## Klhl13, Kelch-like family member 13 in Rattus norvegicus

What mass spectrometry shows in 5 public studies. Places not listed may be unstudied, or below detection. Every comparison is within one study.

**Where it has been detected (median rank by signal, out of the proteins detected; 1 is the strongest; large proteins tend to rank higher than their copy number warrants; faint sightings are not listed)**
- RCS cells	no. 1800 of 3400 (1 study)
- neurointermediate lobe of pituitary	no. 3600 of 7800 (1 study)
- bone marrow mesenchymal stromal cells	no. 5000 of 7300 (1 study)

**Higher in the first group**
- membrane-enriched fraction of rat L6 myoblast cell line differentiated into myotubes | 1 day of differentiation vs undifferentiated myoblasts | 1.3x (n=3)
- membrane-enriched fraction of rat L6 myoblast cell line differentiated into myotubes | 3 days of differentiation vs undifferentiated myoblasts | 1.4x (n=3)
- membrane-enriched fraction of rat L6 myoblast cell line differentiated into myotubes | 7-day myotubes vs undifferentiated myoblasts | 1.4x (n=3)

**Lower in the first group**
- rat RCS chondrosarcoma cells | Torin1 vs untreated, wild type | 1.8x (n=4)
- rat RCS chondrosarcoma cells | Torin1 vs untreated, Fam134a knockout | 1.8x (n=4)
- rat RCS chondrosarcoma cells | Torin1 vs untreated, Fam134a/b/c triple knockout | 1.7x (n=4)
- rat RCS chondrosarcoma cells | Torin1 vs untreated, Tex264 knockout | 1.6x (n=4)

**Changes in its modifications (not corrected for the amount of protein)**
- S18 phosphorylation (F1LM44): differentiated rat L6 myotubes | thapsigargin vs untreated | 5.8x higher (n=4)